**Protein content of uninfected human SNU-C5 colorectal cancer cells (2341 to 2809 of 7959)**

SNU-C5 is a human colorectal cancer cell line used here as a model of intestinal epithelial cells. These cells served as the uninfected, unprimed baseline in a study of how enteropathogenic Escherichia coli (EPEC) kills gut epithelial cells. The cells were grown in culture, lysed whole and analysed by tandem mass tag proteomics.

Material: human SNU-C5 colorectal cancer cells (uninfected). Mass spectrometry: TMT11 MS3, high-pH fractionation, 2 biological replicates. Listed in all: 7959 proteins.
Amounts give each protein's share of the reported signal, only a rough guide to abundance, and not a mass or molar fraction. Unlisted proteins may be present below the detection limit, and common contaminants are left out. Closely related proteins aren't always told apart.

Acetyl-coenzyme A synthetase, cytoplasmic (ACSS2): 110 ppm; E3 ubiquitin-protein ligase Itchy homolog (ITCH): 110 ppm; Ribonucleoside-diphosphate reductase subunit M2 B (RRM2B): 110 ppm; Mediator of RNA polymerase II transcription subunit 1 (MED1): 110 ppm; Ribose-5-phosphate isomerase (RPIA): 110 ppm; ADP-ribosylation factor GTPase-activating protein 2 (ARFGAP2): 110 ppm; Integrator complex assembly factor BRAT1 (BRAT1): 110 ppm; LanC-like protein 2 (LANCL2): 110 ppm; DIS3-like exonuclease 2 (DIS3L2): 110 ppm; ADP-ribosylation factor 3 (ARF3): 110 ppm; Protein LSM12 (LSM12): 110 ppm; Zinc finger CCCH domain-containing protein 7B (ZC3H7B): 110 ppm; TBC1 domain family member 2A (TBC1D2): 110 ppm; DNA repair protein XRCC1 (XRCC1): 110 ppm; Ribosome biogenesis protein NSA2 homolog (NSA2): 110 ppm; Activating signal cointegrator 1 (TRIP4): 110 ppm; Cyclin-K (CCNK): 110 ppm; Polymerase delta-interacting protein 2 (POLDIP2): 110 ppm; Phosducin-like protein 3 (PDCL3): 110 ppm; LEM domain-containing protein 2 (LEMD2): 110 ppm; Translation initiation factor eIF2B subunit epsilon (EIF2B5): 110 ppm; Protein HEXIM1 (HEXIM1): 110 ppm; DNA-directed RNA polymerases I, II, and III subunit RPABC3 (POLR2H): 110 ppm; Epoxide hydrolase 1 (EPHX1): 110 ppm; BUB3-interacting and GLEBS motif-containing protein ZNF207 (ZNF207): 110 ppm; E3 ubiquitin-protein ligase TRIM33 (TRIM33): 110 ppm; Dolichol-phosphate mannosyltransferase subunit 1 (DPM1): 110 ppm; Protein HTATIP2 (HTATIP2): 110 ppm.
Peptidyl-prolyl cis-trans isomerase-like 1 (PPIL1): 110 ppm; Kunitz-type protease inhibitor 2 (SPINT2): 110 ppm; Inositol-tetrakisphosphate 1-kinase (ITPK1): 110 ppm; Small ribosomal subunit protein eS21 (RPS21): 110 ppm; Gamma-taxilin (TXLNG): 110 ppm; Ras-related protein Rab-35 (RAB35): 110 ppm; Phosphoserine phosphatase (PSPH): 110 ppm; Partitioning defective 6 homolog beta (PARD6B): 110 ppm; Dynamin-binding protein (DNMBP): 110 ppm; RNA-binding protein NOB1 (NOB1): 110 ppm; Zinc finger CCCH domain-containing protein 18 (ZC3H18): 110 ppm; Probable RNA-binding protein 19 (RBM19): 110 ppm; 5'-AMP-activated protein kinase subunit gamma-1 (PRKAG1): 110 ppm; Protein phosphatase 1B (PPM1B): 110 ppm; NudC domain-containing protein 3 (NUDCD3): 110 ppm; Periodic tryptophan protein 1 homolog (PWP1): 110 ppm; Large ribosomal subunit protein mL48 (MRPL48): 110 ppm; Nuclear inhibitor of protein phosphatase 1 (PPP1R8): 110 ppm; Aurora kinase B (AURKB): 110 ppm; Plasma alpha-L-fucosidase (FUCA2): 110 ppm; Lipid scramblase CLPTM1L (CLPTM1L): 110 ppm; Electrogenic aspartate/glutamate antiporter SLC25A13, mitochondrial (SLC25A13): 110 ppm; TBC1 domain family member 5 (TBC1D5): 110 ppm; Syntaxin-binding protein 3 (STXBP3): 110 ppm; Large ribosomal subunit protein mL46 (MRPL46): 110 ppm; Chromatin assembly factor 1 subunit B (CHAF1B): 110 ppm; ADP-ribosylation factor 5 (ARF5): 110 ppm; Eukaryotic translation initiation factor 4E transporter (EIF4ENIF1): 110 ppm.
Suppressor of SWI4 1 homolog (PPAN): 110 ppm; C2 domain-containing protein 5 (C2CD5): 110 ppm; Prostaglandin F2 receptor negative regulator (PTGFRN): 110 ppm; Jupiter microtubule associated homolog 1 (JPT1): 110 ppm; Cyclin-dependent kinase 12 (CDK12): 110 ppm; Enolase-phosphatase E1 (ENOPH1): 110 ppm; Very long chain fatty acid elongase 1 (ELOVL1): 110 ppm; Epidermal growth factor receptor kinase substrate 8-like protein 1 (EPS8L1): 110 ppm; DNA-directed RNA polymerases I and III subunit RPAC1 (POLR1C): 110 ppm; Ubiquitin-conjugating enzyme E2 S (UBE2S): 110 ppm; Glucosamine 6-phosphate N-acetyltransferase (GNPNAT1): 110 ppm; Large ribosomal subunit protein mL40 (MRPL40): 110 ppm; N-acetyl-D-glucosamine kinase (NAGK): 110 ppm; Transcription factor ETV6 (ETV6): 100 ppm; Transmembrane emp24 domain-containing protein 4 (TMED4): 100 ppm; Vacuolar protein sorting-associated protein VTA1 homolog (VTA1): 100 ppm; Chromobox protein homolog 1 (CBX1): 100 ppm; Small ribosomal subunit protein bS6m (MRPS6): 100 ppm; Myosin regulatory light chain 12B (MYL12B): 100 ppm; Mevalonate kinase (MVK): 100 ppm; Structural maintenance of chromosomes protein 5 (SMC5): 100 ppm; Exosome complex component RRP45 (EXOSC9): 100 ppm; Probable arginine--tRNA ligase, mitochondrial (RARS2): 100 ppm; Protein phosphatase inhibitor 2 (PPP1R2): 100 ppm; Ribosome-releasing factor 2, mitochondrial (GFM2): 100 ppm; Cyclin-dependent kinase 5 (CDK5): 100 ppm; Ragulator complex protein LAMTOR1 (LAMTOR1): 100 ppm; Saccharopine dehydrogenase-like oxidoreductase (SCCPDH): 100 ppm.
Golgi membrane protein 1 (GOLM1): 100 ppm; Serine hydroxymethyltransferase, cytosolic (SHMT1): 100 ppm; Telomeric repeat-binding factor 2 (TERF2): 100 ppm; Protein LZIC (LZIC): 100 ppm; Intercellular adhesion molecule 1 (ICAM1): 100 ppm; E3 ubiquitin-protein ligase UBR1 (UBR1): 100 ppm; ATP-dependent Clp protease proteolytic subunit, mitochondrial (CLPP): 100 ppm; Lysosomal acid glucosylceramidase (GBA1): 100 ppm; PAX3- and PAX7-binding protein 1 (PAXBP1): 100 ppm; Endoplasmic reticulum-Golgi intermediate compartment protein 3 (ERGIC3): 100 ppm; Glutaredoxin-1 (GLRX): 100 ppm; Actin-binding protein WASF2 (WASF2): 100 ppm; Dihydropteridine reductase (QDPR): 100 ppm; TELO2-interacting protein 1 homolog (TTI1): 100 ppm; ADP-ribosylation factor-like protein 3 (ARL3): 100 ppm; Zinc finger protein ubi-d4 (DPF2): 100 ppm; Elongin-A (ELOA): 100 ppm; WD repeat-containing protein 26 (WDR26): 100 ppm; Rho GDP-dissociation inhibitor 2 (ARHGDIB): 100 ppm; Protein kinase C iota type (PRKCI): 100 ppm; Protein NOXP20 (FAM114A1): 100 ppm; E3 ubiquitin-protein ligase RNF114 (RNF114): 100 ppm; Retinoblastoma-binding protein 5 (RBBP5): 100 ppm; 2-hydroxyacyl-CoA lyase 2 (ILVBL): 100 ppm; Discoidin, CUB and LCCL domain-containing protein 2 (DCBLD2): 100 ppm; DNA repair protein XRCC4 (XRCC4): 100 ppm; Disks large-associated protein 4 (DLGAP4): 100 ppm; ADP-ribosylhydrolase ARH3 (ADPRS): 100 ppm.
Cold-inducible RNA-binding protein (CIRBP): 100 ppm; Guanine nucleotide-binding protein subunit alpha-13 (GNA13): 100 ppm; Histone-binding protein RBBP7 (RBBP7): 100 ppm; tRNA N(3)-cytidine methyltransferase METTL2B (METTL2B): 100 ppm; ATP-dependent RNA helicase DDX50 (DDX50): 100 ppm; BTB/POZ domain-containing protein KCTD12 (KCTD12): 100 ppm; Cystatin-B (CSTB): 100 ppm; Mitochondrial import inner membrane translocase subunit TIM14 (DNAJC19): 100 ppm; Cytochrome c oxidase subunit 2 (MT-CO2): 100 ppm; Maspardin (SPG21): 100 ppm; Large ribosomal subunit protein mL65 (MRPS30): 100 ppm; Optineurin (OPTN): 100 ppm; Ubiquitin-like protein 4A (UBL4A): 100 ppm; Replication factor C subunit 3 (RFC3): 100 ppm; PTB domain-containing engulfment adapter protein 1 (GULP1): 100 ppm; SHC-transforming protein 1 (SHC1): 100 ppm; Tyrosine--tRNA ligase, mitochondrial (YARS2): 100 ppm; Exportin-4 (XPO4): 100 ppm; Transforming protein RhoA (RHOA): 100 ppm; Glycogenin-1 (GYG1): 100 ppm; Acid ceramidase (ASAH1): 100 ppm; RNA ligase 1 (RLIG1): 100 ppm; Leucine-rich repeat-containing protein 57 (LRRC57): 100 ppm; Lysophosphatidylcholine acyltransferase 1 (LPCAT1): 100 ppm; UBX domain-containing protein 4 (UBXN4): 100 ppm; MARCKS-related protein (MARCKSL1): 100 ppm; Cofilin-2 (CFL2): 100 ppm; SRSF protein kinase 1 (SRPK1): 100 ppm.
Replication protein A 14 kDa subunit (RPA3): 100 ppm; Protein FAM107B (FAM107B): 100 ppm; Adipogenesis regulatory factor (ADIRF): 100 ppm; Kynurenine--oxoglutarate transaminase 3 (KYAT3): 100 ppm; Translation initiation factor eIF2B subunit gamma (EIF2B3): 100 ppm; Actin-related protein 8 (ACTR8): 100 ppm; Protein NDRG1 (NDRG1): 100 ppm; Actin nucleation-promoting factor WASL (WASL): 100 ppm; Cytosolic purine 5'-nucleotidase (NT5C2): 100 ppm; Large ribosomal subunit protein bL9m (MRPL9): 100 ppm; Small ribosomal subunit protein mS25 (MRPS25): 100 ppm; Probable ATP-dependent RNA helicase DDX49 (DDX49): 100 ppm; Glomulin (GLMN): 100 ppm; Putative E3 ubiquitin-protein ligase UBR7 (UBR7): 100 ppm; Interferon regulatory factor 2-binding protein 1 (IRF2BP1): 99 ppm; Alpha- and gamma-adaptin-binding protein p34 (AAGAB): 99 ppm; Intersectin-2 (ITSN2): 99 ppm; Mitotic spindle assembly checkpoint protein MAD2A (MAD2L1): 99 ppm; Borealin (CDCA8): 99 ppm; Protein NEDD1 (NEDD1): 99 ppm; Cyclin-T1 (CCNT1): 99 ppm; Golgi-associated PDZ and coiled-coil motif-containing protein (GOPC): 99 ppm; Syntenin-1 (SDCBP): 99 ppm; Lysosomal alpha-mannosidase (MAN2B1): 99 ppm; Transcriptional regulator protein Pur-beta (PURB): 99 ppm; Vacuolar protein sorting-associated protein 53 homolog (VPS53): 99 ppm; U3 small nucleolar ribonucleoprotein protein IMP4 (IMP4): 99 ppm; Coiled-coil and C2 domain-containing protein 1B (CC2D1B): 99 ppm.
Protein MIX23 (MIX23): 98 ppm; Probable tRNA(His) guanylyltransferase (THG1L): 98 ppm; Tropomyosin alpha-3 chain (TPM3): 98 ppm; Protein LRATD2 (LRATD2): 98 ppm; Cytochrome c oxidase subunit 7C, mitochondrial (COX7C): 98 ppm; Rap guanine nucleotide exchange factor 6 (RAPGEF6): 98 ppm; Dedicator of cytokinesis protein 5 (DOCK5): 98 ppm; SH3 domain-binding protein 4 (SH3BP4): 98 ppm; Bromodomain-containing protein 4 (BRD4): 98 ppm; Heparan sulfate 2-O-sulfotransferase 1 (HS2ST1): 98 ppm; E3 ubiquitin-protein ligase NEDD4-like (NEDD4L): 98 ppm; Coiled-coil domain-containing protein 50 (CCDC50): 98 ppm; Breast cancer anti-estrogen resistance protein 1 (BCAR1): 98 ppm; Nibrin (NBN): 98 ppm; Importin subunit alpha-4 (KPNA3): 98 ppm; Mitochondrial carrier homolog 2 (MTCH2): 98 ppm; Mitofusin-2 (MFN2): 98 ppm; Germinal-center associated nuclear protein (MCM3AP): 98 ppm; Tropomyosin beta chain (TPM2): 98 ppm; ATP synthase F(0) complex subunit e, mitochondrial (ATP5ME): 98 ppm; Complex I assembly factor ACAD9, mitochondrial (ACAD9): 98 ppm; Pericentrin (PCNT): 98 ppm; Nuclear speckle splicing regulatory protein 1 (NSRP1): 98 ppm; Endothelin-converting enzyme 1 (ECE1): 97 ppm; Golgi SNAP receptor complex member 1 (GOSR1): 97 ppm; Cullin-2 (CUL2): 97 ppm; Persulfide dioxygenase ETHE1, mitochondrial (ETHE1): 97 ppm; Ribonuclease T2 (RNASET2): 97 ppm.
Opioid growth factor receptor (OGFR): 97 ppm; Hsp70-binding protein 1 (HSPBP1): 97 ppm; Tripartite motif-containing protein 16 (TRIM16): 97 ppm; Poly(A) RNA polymerase, mitochondrial (MTPAP): 97 ppm; Cytochrome c oxidase subunit 6C (COX6C): 97 ppm; Pre-mRNA-processing factor 17 (CDC40): 97 ppm; Myotubularin-related protein 5 (SBF1): 97 ppm; Small ribosomal subunit protein uS2m (MRPS2): 97 ppm; Splicing factor 3B subunit 5 (SF3B5): 97 ppm; Mitochondrial import inner membrane translocase subunit Tim10 (TIMM10): 96 ppm; Nuclear receptor-binding protein (NRBP1): 96 ppm; Splicing regulator SDE2 (SDE2): 96 ppm; Ceramide transfer protein (CERT1): 96 ppm; Dual specificity protein phosphatase 12 (DUSP12): 96 ppm; CGG triplet repeat-binding protein 1 (CGGBP1): 96 ppm; Atlastin-2 (ATL2): 96 ppm; Charged multivesicular body protein 2b (CHMP2B): 96 ppm; Protein LTV1 homolog (LTV1): 96 ppm; Exocyst complex component 6 (EXOC6): 96 ppm; V-type proton ATPase 116 kDa subunit a 1 (ATP6V0A1): 96 ppm; Acetyl-CoA acetyltransferase, cytosolic (ACAT2): 96 ppm; L-2-hydroxyglutarate dehydrogenase, mitochondrial (L2HGDH): 96 ppm; BolA-like protein 2 (BOLA2): 96 ppm; Low molecular weight phosphotyrosine protein phosphatase (ACP1): 96 ppm; NADH dehydrogenase [ubiquinone] iron-sulfur protein 8, mitochondrial (NDUFS8): 96 ppm; Soluble calcium-activated nucleotidase 1 (CANT1): 96 ppm; Endoplasmic reticulum lectin 1 (ERLEC1): 96 ppm; Microfibrillar-associated protein 1 (MFAP1): 96 ppm.
NADH dehydrogenase [ubiquinone] 1 alpha subcomplex subunit 2 (NDUFA2): 96 ppm; Sperm-associated antigen 5 (SPAG5): 96 ppm; Geranylgeranyl transferase type-2 subunit beta (RABGGTB): 95 ppm; Glutamate--cysteine ligase regulatory subunit (GCLM): 95 ppm; Ribosome production factor 2 homolog (RPF2): 95 ppm; Immortalization up-regulated protein (IMUP): 95 ppm; Serine/threonine-protein kinase 24 (STK24): 95 ppm; NADH dehydrogenase [ubiquinone] 1 alpha subcomplex subunit 13 (NDUFA13): 95 ppm; Rab-like protein 3 (RABL3): 95 ppm; Interferon-inducible double-stranded RNA-dependent protein kinase activator A (PRKRA): 95 ppm; HEAT repeat-containing protein 5B (HEATR5B): 95 ppm; Mitogen-activated protein kinase 14 (MAPK14): 95 ppm; Cysteine desulfurase (NFS1): 95 ppm; Pyrroline-5-carboxylate reductase 2 (PYCR2): 95 ppm; Alpha-parvin (PARVA): 95 ppm; DNA-directed RNA polymerase I subunit RPA43 (POLR1F): 95 ppm; Late secretory pathway protein AVL9 homolog (AVL9): 95 ppm; Protein SAAL1 (SAAL1): 94 ppm; Serine/threonine-protein kinase Chk1 (CHEK1): 94 ppm; Protein S100-A14 (S100A14): 94 ppm; Ubiquitin-like FUBI-ribosomal protein eS30 fusion protein (FAU): 94 ppm; Ferritin heavy chain (FTH1): 94 ppm; Protein odr-4 homolog (ODR4): 94 ppm; Ubiquitin-like modifier-activating enzyme ATG7 (ATG7): 94 ppm; E3 ubiquitin-protein ligase UBR2 (UBR2): 94 ppm; DCN1-like protein 1 (DCUN1D1): 94 ppm; RNA-binding protein 12B (RBM12B): 94 ppm; OTU domain-containing protein 4 (OTUD4): 94 ppm.
Heme-binding protein 2 (HEBP2): 94 ppm; Charged multivesicular body protein 7 (CHMP7): 94 ppm; Polypeptide N-acetylgalactosaminyltransferase 3 (GALNT3): 94 ppm; Signal peptidase complex subunit 3 (SPCS3): 94 ppm; cAMP-dependent protein kinase catalytic subunit alpha (PRKACA): 94 ppm; Lysosomal protective protein (CTSA): 94 ppm; Chromodomain-helicase-DNA-binding protein 8 (CHD8): 94 ppm; Threonylcarbamoyl-AMP synthase (YRDC): 94 ppm; Importin-7 (IPO7): 94 ppm; Coiled-coil domain-containing protein 22 (CCDC22): 94 ppm; UBX domain-containing protein 7 (UBXN7): 94 ppm; Protein furry homolog-like (FRYL): 94 ppm; Rab3 GTPase-activating protein non-catalytic subunit (RAB3GAP2): 94 ppm; Thymidine kinase, cytosolic (TK1): 94 ppm; Putative hydrolase DDAH2 (DDAH2): 94 ppm; Xaa-Pro aminopeptidase 3 (XPNPEP3): 94 ppm; SH2 domain-containing protein 4A (SH2D4A): 94 ppm; 1,4-alpha-glucan-branching enzyme (GBE1): 93 ppm; MICOS complex subunit MIC27 (APOOL): 93 ppm; Serine/threonine-protein phosphatase 2A 56 kDa regulatory subunit epsilon isoform (PPP2R5E): 93 ppm; Acidic fibroblast growth factor intracellular-binding protein (FIBP): 93 ppm; Protein numb homolog (NUMB): 93 ppm; All-trans-retinol 13,14-reductase (RETSAT): 93 ppm; Signal-induced proliferation-associated 1-like protein 3 (SIPA1L3): 93 ppm; Cleavage stimulation factor subunit 1 (CSTF1): 93 ppm; Large ribosomal subunit protein P1 (RPLP1): 93 ppm; CCR4-NOT transcription complex subunit 3 (CNOT3): 93 ppm; Small nuclear ribonucleoprotein Sm D3 (SNRPD3): 93 ppm.
Ribonuclease H2 subunit A (RNASEH2A): 93 ppm; m-AAA protease-interacting protein 1, mitochondrial (MAIP1): 93 ppm; Lysine-specific demethylase RSBN1L (RSBN1L): 93 ppm; Platelet-activating factor acetylhydrolase IB subunit alpha2 (PAFAH1B2): 93 ppm; Transmembrane protein 126A (TMEM126A): 93 ppm; EH domain-binding protein 1 (EHBP1): 93 ppm; Triple functional domain protein (TRIO): 93 ppm; Nitric oxide-associated protein 1 (NOA1): 93 ppm; Phosphatidylinositol 4-kinase type 2-alpha (PI4K2A): 92 ppm; Ribosomal protein eL22-like (RPL22L1): 92 ppm; Signal transducing adapter molecule 2 (STAM2): 92 ppm; LLGL scribble cell polarity complex component 2 (LLGL2): 92 ppm; Cyclin-A2 (CCNA2): 92 ppm; Methylosome subunit pICln (CLNS1A): 92 ppm; 26S proteasome non-ATPase regulatory subunit 10 (PSMD10): 92 ppm; DnaJ homolog subfamily A member 3, mitochondrial (DNAJA3): 92 ppm; COP9 signalosome complex subunit 7b (COPS7B): 92 ppm; Zinc finger MYM-type protein 4 (ZMYM4): 92 ppm; NADH dehydrogenase [ubiquinone] 1 beta subcomplex subunit 5, mitochondrial (NDUFB5): 92 ppm; Heterogeneous nuclear ribonucleoprotein H2 (HNRNPH2): 92 ppm; OCIA domain-containing protein 1 (OCIAD1): 92 ppm; Protein SPT2 homolog (SPTY2D1): 92 ppm; Rho GTPase-activating protein 35 (ARHGAP35): 92 ppm; Striatin-3 (STRN3): 92 ppm; Alpha-centractin (ACTR1A): 92 ppm; Nicastrin (NCSTN): 92 ppm; Conserved oligomeric Golgi complex subunit 2 (COG2): 92 ppm; MMS19 nucleotide excision repair protein homolog (MMS19): 92 ppm.
Protein DDI1 homolog 2 (DDI2): 92 ppm; Thymidylate synthase (TYMS): 91 ppm; Ras-related protein Rab-25 (RAB25): 91 ppm; Transcription factor p65 (RELA): 91 ppm; Splicing factor 3B subunit 6 (SF3B6): 91 ppm; Phosphopantothenate--cysteine ligase (PPCS): 91 ppm; Inner centromere protein (INCENP): 91 ppm; Non-structural maintenance of chromosomes element 3 homolog (NSMCE3): 91 ppm; FAD synthase (FLAD1): 91 ppm; Protein BRICK1 (BRK1): 90 ppm; Vacuolar protein-sorting-associated protein 36 (VPS36): 90 ppm; Mediator of RNA polymerase II transcription subunit 23 (MED23): 90 ppm; Ubiquitin-like protein NEDD8 (NEDD8): 90 ppm; Unhealthy ribosome biogenesis protein 2 homolog (URB2): 90 ppm; Probable cytosolic iron-sulfur protein assembly protein CIAO1 (CIAO1): 90 ppm; General transcription factor 3C polypeptide 5 (GTF3C5): 90 ppm; Nuclear envelope pore membrane protein POM 121C (POM121C): 90 ppm; tRNA (guanine(6)-N(2))-methyltransferase THUMP3 (THUMPD3): 90 ppm; Cathepsin B (CTSB): 90 ppm; Tubulin alpha-1C chain (TUBA1C): 90 ppm; Gamma-aminobutyric acid receptor-associated protein-like 2 (GABARAPL2): 90 ppm; Protein LSM14 homolog A (LSM14A): 90 ppm; Mitogen-activated protein kinase kinase kinase kinase 4 (MAP4K4): 90 ppm; Trafficking protein particle complex subunit 8 (TRAPPC8): 90 ppm; Double-stranded RNA-binding protein Staufen homolog 2 (STAU2): 90 ppm; Histone-binding protein RBBP4 (RBBP4): 90 ppm; Retinol dehydrogenase 11 (RDH11): 90 ppm; Histidine--tRNA ligase, mitochondrial (HARS2): 90 ppm.
Rab3 GTPase-activating protein catalytic subunit (RAB3GAP1): 90 ppm; DnaJ homolog subfamily C member 5 (DNAJC5): 90 ppm; High mobility group nucleosome-binding domain-containing protein 4 (HMGN4): 90 ppm; SAP30-binding protein (SAP30BP): 89 ppm; Small ribosomal subunit protein eS26 (RPS26): 89 ppm; Iron-sulfur clusters transporter ABCB7, mitochondrial (ABCB7): 89 ppm; Ribosomal RNA-processing protein 8 (RRP8): 89 ppm; Splicing factor Cactin (CACTIN): 89 ppm; Protocadherin Fat 1 (FAT1): 89 ppm; ATP synthase peripheral stalk subunit F6, mitochondrial (ATP5PF): 89 ppm; MORC family CW-type zinc finger protein 3 (MORC3): 89 ppm; Transcriptional repressor protein YY1 (YY1): 89 ppm; Mothers against decapentaplegic homolog 4 (SMAD4): 89 ppm; Oxidized purine nucleoside triphosphate hydrolase (NUDT1): 89 ppm; Chromosome transmission fidelity protein 18 homolog (CHTF18): 89 ppm; Syndecan-1 (SDC1): 89 ppm; STE20/SPS1-related proline-alanine-rich protein kinase (STK39): 89 ppm; Pre-mRNA-splicing factor SYF2 (SYF2): 89 ppm; Secretory carrier-associated membrane protein 3 (SCAMP3): 89 ppm; Ubiquilin-4 (UBQLN4): 89 ppm; DNA polymerase delta subunit 2 (POLD2): 89 ppm; Ribosomal oxygenase 2 (RIOX2): 89 ppm; Ubiquitin-conjugating enzyme E2 H (UBE2H): 89 ppm; NADH dehydrogenase [ubiquinone] iron-sulfur protein 6, mitochondrial (NDUFS6): 89 ppm; Pseudouridylate synthase TRUB1 (TRUB1): 88 ppm; Vinexin (SORBS3): 88 ppm; Flotillin-1 (FLOT1): 88 ppm; Chitobiosyldiphosphodolichol beta-mannosyltransferase (ALG1): 88 ppm.
Fructose-2,6-bisphosphatase TIGAR (TIGAR): 88 ppm; RNA-binding protein with serine-rich domain 1 (RNPS1): 88 ppm; Translation initiation factor eIF2B subunit delta (EIF2B4): 88 ppm; Isocitrate dehydrogenase [NADP], mitochondrial (IDH2): 88 ppm; Thioredoxin, mitochondrial (TXN2): 88 ppm; BRO1 domain-containing protein BROX (BROX): 88 ppm; General transcription and DNA repair factor IIH helicase/translocase subunit XPB (ERCC3): 88 ppm; ATP-dependent DNA helicase DDX31 (DDX31): 88 ppm; Lysosome-associated membrane glycoprotein 1 (LAMP1): 88 ppm; Coronin-7 (CORO7): 88 ppm; Protein pelota homolog (PELO): 88 ppm; TBC1 domain family member 10A (TBC1D10A): 87 ppm; Serine/threonine-protein kinase 38-like (STK38L): 87 ppm; tRNA (uracil-5-)-methyltransferase homolog A (TRMT2A): 87 ppm; Armadillo repeat-containing protein 10 (ARMC10): 87 ppm; Small ribosomal subunit protein mS23 (MRPS23): 87 ppm; Putative RNA-binding protein Luc7-like 1 (LUC7L): 87 ppm; Palmitoyl-protein thioesterase 1 (PPT1): 87 ppm; FAST kinase domain-containing protein 5, mitochondrial (FASTKD5): 87 ppm; Microsomal glutathione S-transferase 1 (MGST1): 87 ppm; Serine/threonine-protein phosphatase 4 catalytic subunit (PPP4C): 87 ppm; Septin-10 (SEPTIN10): 87 ppm; Calcium-binding and coiled-coil domain-containing protein 2 (CALCOCO2): 87 ppm; Serum response factor-binding protein 1 (SRFBP1): 87 ppm; Palladin (PALLD): 87 ppm; Small ribosomal subunit protein uS17m (MRPS17): 87 ppm; Lanosterol synthase (LSS): 87 ppm; Cell division cycle-associated protein 2 (CDCA2): 87 ppm.
Actin filament-associated protein 1-like 2 (AFAP1L2): 87 ppm; Transportin-2 (TNPO2): 86 ppm; Notchless protein homolog 1 (NLE1): 86 ppm; Protein farnesyltransferase/geranylgeranyltransferase type-1 subunit alpha (FNTA): 86 ppm; DNA-directed RNA polymerase III subunit RPC3 (POLR3C): 86 ppm; Cleavage stimulation factor subunit 2 (CSTF2): 86 ppm; WD repeat-containing protein 18 (WDR18): 86 ppm; Serine/threonine-protein phosphatase 6 regulatory subunit 1 (PPP6R1): 86 ppm; S1 RNA-binding domain-containing protein 1 (SRBD1): 86 ppm; Inositol polyphosphate 1-phosphatase (INPP1): 86 ppm; Inositol monophosphatase 1 (IMPA1): 86 ppm; Very-long-chain (3R)-3-hydroxyacyl-CoA dehydratase 3 (HACD3): 86 ppm; Large ribosomal subunit protein bL19m (MRPL19): 86 ppm; Intersectin-1 (ITSN1): 86 ppm; Origin recognition complex subunit 5 (ORC5): 86 ppm; GTPase Era, mitochondrial (ERAL1): 86 ppm; TATA-binding protein-associated factor 2N (TAF15): 85 ppm; Arf-GAP with dual PH domain-containing protein 1 (ADAP1): 85 ppm; Protein diaphanous homolog 2 (DIAPH2): 85 ppm; Long-chain-fatty-acid--CoA ligase 5 (ACSL5): 85 ppm; Aurora kinase A (AURKA): 85 ppm; Nucleoplasmin-3 (NPM3): 85 ppm; Vacuolar protein sorting-associated protein 33A (VPS33A): 85 ppm; Ribosomal protein uL30-like (RPL7L1): 85 ppm; Asparaginyl-tRNA synthetase (NARS2): 85 ppm; Guanine nucleotide-binding protein G(I)/G(S)/G(O) subunit gamma-5 (GNG5): 85 ppm; ATP synthase F(0) complex subunit g, mitochondrial (ATP5MG): 85 ppm; V-type proton ATPase subunit F (ATP6V1F): 85 ppm.
Up-regulator of cell proliferation (URGCP): 85 ppm; Legumain (LGMN): 85 ppm; Nuclear factor related to kappa-B-binding protein (NFRKB): 85 ppm; Polycomb protein EED (EED): 85 ppm; Syntaxin-binding protein 2 (STXBP2): 85 ppm; Origin recognition complex subunit 2 (ORC2): 85 ppm; Beta-galactosidase (GLB1): 85 ppm; DAZ-associated protein 1 (DAZAP1): 85 ppm; ATPase family gene 2 protein homolog B (AFG2B): 85 ppm; DNA-directed RNA polymerase III subunit RPC2 (POLR3B): 85 ppm; AT-rich interactive domain-containing protein 1A (ARID1A): 85 ppm; Microtubule nucleation factor SSNA1 (SSNA1): 85 ppm; Rho guanine nucleotide exchange factor 7 (ARHGEF7): 85 ppm; Bifunctional 3'-phosphoadenosine 5'-phosphosulfate synthase 2 (PAPSS2): 84 ppm; Dihydroxyacetone phosphate acyltransferase (GNPAT): 84 ppm; Neurabin-2 (PPP1R9B): 84 ppm; Dr1-associated corepressor (DRAP1): 84 ppm; Methylosome protein WDR77 (WDR77): 84 ppm; Charged multivesicular body protein 2a (CHMP2A): 84 ppm; Muskelin (MKLN1): 84 ppm; Gasdermin-D (GSDMD): 84 ppm; Large ribosomal subunit protein bL17m (MRPL17): 84 ppm; Kinesin-like protein KIF1B (KIF1B): 84 ppm; Protein disulfide isomerase CRELD2 (CRELD2): 84 ppm; Adhesion G protein-coupled receptor E5 (ADGRE5): 84 ppm; UV excision repair protein RAD23 homolog A (RAD23A): 84 ppm; 7-dehydrocholesterol reductase (DHCR7): 84 ppm; Small ribosomal subunit protein mS26 (MRPS26): 84 ppm.
SLAIN motif-containing protein 2 (SLAIN2): 84 ppm; Soluble lamin-associated protein of 75 kDa (FAM169A): 84 ppm; Tumor necrosis factor receptor superfamily member 6 (FAS): 84 ppm; Ribosomal RNA processing protein 36 homolog (RRP36): 84 ppm; Ubiquitin-conjugating enzyme E2 G1 (UBE2G1): 84 ppm; Catalase (CAT): 84 ppm; Ubiquitin-conjugating enzyme E2 variant 1 (UBE2V1): 84 ppm; Large ribosomal subunit protein uL30m (MRPL30): 84 ppm; Guanine nucleotide-binding protein G(I)/G(S)/G(T) subunit beta-1 (GNB1): 84 ppm; Pre-mRNA-splicing factor SLU7 (SLU7): 84 ppm; Succinate dehydrogenase cytochrome b560 subunit, mitochondrial (SDHC): 84 ppm; WW domain-binding protein 4 (WBP4): 84 ppm; Mitogen-activated protein kinase kinase kinase 7 (MAP3K7): 83 ppm; Dynein light chain 1, cytoplasmic (DYNLL1): 83 ppm; General transcription factor 3C polypeptide 2 (GTF3C2): 83 ppm; Exosome complex component MTR3 (EXOSC6): 83 ppm; Centrosomal protein 43 (CEP43): 83 ppm; Junctophilin-1 (JPH1): 83 ppm; Interleukin-18 (IL18): 83 ppm; Ras-related protein Rap-1A (RAP1A): 83 ppm; Autophagy protein 5 (ATG5): 83 ppm.